# Lipid species detected in the canine cancer cell line OSA8 by positive-ion LC-MS

OSA8 belongs to a panel of canine cancer cell lines characterised by untargeted lipidomics alongside their sensitivity to ferroptosis. In ferroptosis, cells die from iron-catalysed peroxidation of polyunsaturated fatty acyl chains in their lipids. The cells were grown in serum-containing RPMI, extracted with methyl-tert-butyl ether and analysed by reversed-phase LC-MS in positive-ion mode, which mainly detects glycerolipids, cholesteryl esters and sphingolipids.

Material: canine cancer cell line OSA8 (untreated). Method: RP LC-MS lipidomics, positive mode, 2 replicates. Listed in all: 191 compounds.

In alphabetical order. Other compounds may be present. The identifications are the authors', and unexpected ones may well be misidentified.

| Name | Seen in |
| --- | --- |
| CE 16:0 | 2/2 |
| CE 16:1 | 2/2 |
| CE 17:1 | 2/2 |
| CE 18:1 | 2/2 |
| CE 18:2 | 2/2 |
| CE 18:3 | 2/2 |
| CE 20:1 | 2/2 |
| CE 20:2 | 2/2 |
| CE 20:3 | 2/2 |
| CE 20:4 | 2/2 |
| CE 20:5 | 2/2 |
| CE 22:1 | 2/2 |
| CE 22:2 | 2/2 |
| CE 22:3 | 2/2 |
| CE 22:4 | 2/2 |
| CE 22:5 | 2/2 |
| CE 22:6 | 2/2 |
| CE 24:4 | 2/2 |
| Cer 18:0;O2/16:0 | 2/2 |
| Cer 18:0;O2/24:1 | 2/2 |
| Cer 18:1;O/20:0 | 2/2 |
| Cer 18:1;O/22:0 | 1/2 |
| Cer 18:1;O/24:0 | 2/2 |
| Cer 18:1;O/24:1 | 2/2 |
| Cer 18:1;O2/14:0 | 2/2 |
| Cer 18:1;O2/15:0 | 2/2 |
| Cer 18:1;O2/16:0 | 2/2 |
| Cer 18:1;O2/18:0 | 2/2 |
| Cer 18:1;O2/20:0 | 2/2 |
| Cer 18:1;O2/22:0 | 2/2 |
| Cer 18:1;O2/22:1 | 2/2 |
| Cer 18:1;O2/23:0 | 2/2 |
| Cer 18:1;O2/24:0 | 2/2 |
| Cer 18:1;O2/24:1 | 2/2 |
| Cer 18:1;O2/26:0 | 1/2 |
| Cer 18:1;O2/26:1 | 2/2 |
| Cer 18:2;O2/16:0 | 2/2 |
| Cer 18:2;O2/22:0 | 2/2 |
| Cer 18:2;O2/23:0 | 1/2 |
| Cer 18:2;O2/24:0 | 2/2 |
| Coenzyme Q10 | 2/2 |
| DG 14:0_16:0 | 2/2 |
| DG 14:0_16:1 | 2/2 |
| DG 15:0_15:0 | 2/2 |
| DG 16:0_16:0 | 2/2 |
| DG 16:0_16:1 | 2/2 |
| DG 16:0_17:1 | 2/2 |
| DG 16:0_18:0 | 2/2 |
| DG 16:0_18:1 | 2/2 |
| DG 16:0_20:3 | 2/2 |
| DG 16:0_20:4 | 2/2 |
| DG 16:0_22:0 | 1/2 |
| DG 16:0_22:1 | 2/2 |
| DG 16:0_24:0 | 1/2 |
| DG 16:0_24:1 | 2/2 |
| DG 16:1_16:1 | 2/2 |
| DG 16:1_18:1 | 2/2 |
| DG 16:1_21:0 | 2/2 |
| DG 16:1_24:0 | 2/2 |
| DG 17:2_18:0 | 2/2 |
| DG 18:0_18:0 | 2/2 |
| DG 18:0_18:1 | 2/2 |
| DG 18:0_20:2 | 2/2 |
| DG 18:0_20:4 | 2/2 |
| DG 18:0_22:3 (tentative) | 2/2 |
| DG 18:0_22:4 | 2/2 |
| DG 18:0_22:5 | 2/2 |
| DG 18:1_18:1 | 2/2 |
| DG 18:1_18:2 | 2/2 |
| DG 18:1_19:1 | 2/2 |
| DG 18:1_20:2 | 2/2 |
| DG 18:1_20:4 | 2/2 |
| DG 18:1_22:1 | 2/2 |
| DG 18:1_22:2 | 2/2 |
| DG 18:1_22:3 (tentative) | 2/2 |
| DG 18:1_22:4 | 2/2 |
| DG 18:1_22:5 | 2/2 |
| DG 18:1_22:6 | 2/2 |
| DG 18:1_24:0 | 2/2 |
| DG 18:1_24:1 | 2/2 |
| Hex2Cer 18:1;O2/16:0 | 2/2 |
| Hex2Cer 18:1;O2/24:0 | 2/2 |
| Hex2Cer 18:1;O2/24:1 | 1/2 |
| HexCer 18:1;O2/16:0 | 2/2 |
| HexCer 18:1;O2/22:0 | 2/2 |
| HexCer 18:1;O2/24:0 | 2/2 |
| SM 32:0;O2 | 2/2 |
| SM 32:1;O2 | 2/2 |
| SM 32:2;O2 | 2/2 |
| SM 33:0;O2 | 2/2 |
| SM 33:1;O2 | 2/2 |
| SM 34:0;O2 | 2/2 |
| SM 34:1;O2 | 2/2 |
| SM 34:1;O3 | 2/2 |
| SM 34:2;O2 | 2/2 |
| SM 35:1;O2 | 2/2 |
| SM 36:0;O2 | 2/2 |
| SM 36:1;O2 | 2/2 |
| SM 36:2;O2 | 2/2 |
| SM 38:0;O2 | 2/2 |
| SM 38:1;O2 | 2/2 |
| SM 38:2;O2 | 2/2 |
| SM 40:0;O2 | 2/2 |
| SM 40:1;O2 | 2/2 |
| SM 41:1;O2 | 2/2 |
| SM 42:1;O2 | 2/2 |
| SM 42:2;O2 | 2/2 |
| SM 42:3;O2 | 2/2 |
| SM 44:1;O2 | 2/2 |
| SM 44:2;O2 | 2/2 |
| ST 27:1;O | 2/2 |
| ST 27:2;O | 2/2 |
| TG 12:0_12:0_14:0 | 1/2 |
| TG 12:0_12:0_16:0 | 2/2 |
| TG 12:0_14:0_16:0 | 2/2 |
| TG 12:0_14:0_16:1 | 2/2 |
| TG 12:0_14:1_16:1 | 2/2 |
| TG 12:0_16:1_18:3 | 2/2 |
| TG 13:0_14:0_16:0 | 2/2 |
| TG 14:0_14:0_16:0 | 2/2 |
| TG 14:0_14:0_16:1 | 2/2 |
| TG 14:0_14:1_16:1 | 2/2 |
| TG 14:0_15:0_16:0 | 2/2 |
| TG 14:0_15:0_18:1 | 2/2 |
| TG 14:0_15:0_18:4 | 2/2 |
| TG 14:0_16:0_16:0 | 2/2 |
| TG 14:0_16:0_16:1 | 2/2 |
| TG 14:0_16:0_18:1 | 2/2 |
| TG 14:0_16:1_16:1 | 2/2 |
| TG 14:0_16:1_17:1 | 2/2 |
| TG 14:0_16:1_18:1 | 2/2 |
| TG 14:1_14:1_16:1 | 2/2 |
| TG 14:1_15:0_16:1 | 2/2 |
| TG 14:1_16:1_16:1 | 2/2 |
| TG 14:1_16:1_17:1 | 2/2 |
| TG 14:1_16:1_18:1 | 2/2 |
| TG 14:1_16:1_18:2 | 2/2 |
| TG 15:0_16:0_16:0 | 2/2 |
| TG 15:0_16:0_18:1 | 2/2 |
| TG 15:0_16:1_18:1 | 2/2 |
| TG 15:0_18:1_20:4 | 2/2 |
| TG 15:1_16:1_18:2 | 1/2 |
| TG 16:0_16:0_16:0 | 2/2 |
| TG 16:0_16:0_18:0 | 2/2 |
| TG 16:0_16:0_18:1 | 2/2 |
| TG 16:0_16:1_18:1 | 2/2 |
| TG 16:0_16:1_22:6 | 2/2 |
| TG 16:0_17:0_18:0 | 2/2 |
| TG 16:0_17:0_18:1 | 2/2 |
| TG 16:0_17:1_18:1 | 2/2 |
| TG 16:0_18:0_18:0 | 2/2 |
| TG 16:0_18:0_18:1 | 2/2 |
| TG 16:0_18:0_20:0 | 2/2 |
| TG 16:0_18:1_18:1 | 2/2 |
| TG 16:0_18:1_22:0 | 2/2 |
| TG 16:0_18:1_22:1 | 2/2 |
| TG 16:0_18:1_22:5 | 2/2 |
| TG 16:0_18:1_22:6 | 2/2 |
| TG 16:0_18:1_24:0 | 2/2 |
| TG 16:0_18:1_24:1 | 2/2 |
| TG 16:0_18:2_20:4 | 2/2 |
| TG 16:1_16:1_17:1 | 2/2 |
| TG 16:1_16:1_18:1 | 2/2 |
| TG 16:1_16:1_18:2 | 2/2 |
| TG 16:1_16:1_20:4 | 2/2 |
| TG 16:1_16:1_20:5 | 1/2 |
| TG 16:1_16:1_22:6 | 1/2 |
| TG 16:1_17:1_18:1 | 2/2 |
| TG 16:1_17:1_18:2 | 2/2 |
| TG 16:1_18:1_18:1 | 2/2 |
| TG 16:1_18:1_18:2 | 2/2 |
| TG 16:1_18:1_18:3 | 2/2 |
| TG 16:1_18:1_20:3 | 2/2 |
| TG 16:1_18:1_22:6 | 2/2 |
| TG 16:1_18:1_24:1 | 2/2 |
| TG 17:0_18:0_18:1 | 2/2 |
| TG 17:0_18:1_18:1 | 2/2 |
| TG 17:1_18:1_18:1 | 2/2 |
| TG 17:1_18:1_18:2 | 2/2 |
| TG 17:1_18:1_20:2 | 2/2 |
| TG 17:1_18:1_20:3 | 2/2 |
| TG 18:0_18:0_18:1 | 2/2 |
| TG 18:0_18:1_18:1 | 2/2 |
| TG 18:0_18:1_19:1 | 1/2 |
| TG 18:0_18:1_20:3 | 2/2 |
| TG 18:1_18:1_18:1 | 2/2 |
| TG 18:1_18:1_18:2 | 2/2 |
| TG 18:1_18:1_20:1 | 2/2 |
| TG 18:1_18:1_20:3 | 2/2 |
| TG 18:1_18:1_22:2 | 2/2 |
| TG 18:1_18:1_24:0 | 2/2 |

A diverse set of triacylglycerols was detected, including many with myristoleate (14:1) and palmitoleate (16:1) chains, which are products of desaturation by stearoyl-CoA desaturase. An extensive cholesteryl ester series from CE 16:0 to CE 24:4 was also detected.